**Labeo rohita ROHU_013043 – ATP synthase subunit gamma [A0A498LI09]**

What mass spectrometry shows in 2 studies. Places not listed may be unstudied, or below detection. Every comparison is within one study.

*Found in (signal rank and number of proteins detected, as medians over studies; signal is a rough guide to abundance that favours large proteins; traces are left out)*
• kidney | no. 120 of 820 (1 study)
• kidney (Labeo rohita with Edwardsiella tarda) | no. 220 of 660 (1 study)
• intestine | no. 480 of 2000 (1 study)